## Gallus gallus SURF2 (Uncharacterized protein)

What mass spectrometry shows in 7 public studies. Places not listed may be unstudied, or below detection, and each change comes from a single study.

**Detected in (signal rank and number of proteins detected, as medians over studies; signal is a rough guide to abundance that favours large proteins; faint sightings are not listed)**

DT40 cells [#2000 of 5100 (2 studies, 1800 to 2200)]
midbrain [#2200 of 5800 (1 study)]
liver [#3200 of 5300 (1 study)]
bursa of Fabricius (Gallus gallus with Reticuloendotheliosis virus) [#3400 of 5600 (1 study)]
chondrogenic micromass culture [#4100 of 5900 (1 study)]

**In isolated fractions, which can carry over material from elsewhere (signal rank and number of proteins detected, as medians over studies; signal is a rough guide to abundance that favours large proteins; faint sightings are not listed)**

DT40 cells, chromatin [#450 of 4200 (1 study)]

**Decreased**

day 15 vs day 1 of chondrogenic culture — chondrogenic micromass cultures from chicken embryonic limb bud chondroprogenitor cells — 1.9-fold (n=3)
day 6 vs day 1 of chondrogenic culture — chondrogenic micromass cultures from chicken embryonic limb bud chondroprogenitor cells — 1.5-fold (n=3)

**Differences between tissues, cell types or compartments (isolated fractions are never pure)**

migrasomes (collagen) vs cell body — Gallus gallus embryo cells — 1.7-fold lower (n=3)
migrasomes (trypsin) vs cell body — Gallus gallus embryo cells — 1.7-fold lower (n=2)